Glycine max LOC100790990 ATP synthase subunit O, mitochondrial

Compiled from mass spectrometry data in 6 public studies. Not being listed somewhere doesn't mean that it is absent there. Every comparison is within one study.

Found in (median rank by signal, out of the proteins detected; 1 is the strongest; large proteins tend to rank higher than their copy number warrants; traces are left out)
* alternative protein food [rank 590 of 4300 (1 study)]
* leaf [rank 430 of 1900 (3 studies, 300 to 500)]
* leaf (Glycine max with Tetranychus urticae) [rank 450 of 840 (1 study)]
* root [rank 1400 of 5500 (1 study)]
* radicle [rank 1700 of 3100 (1 study)]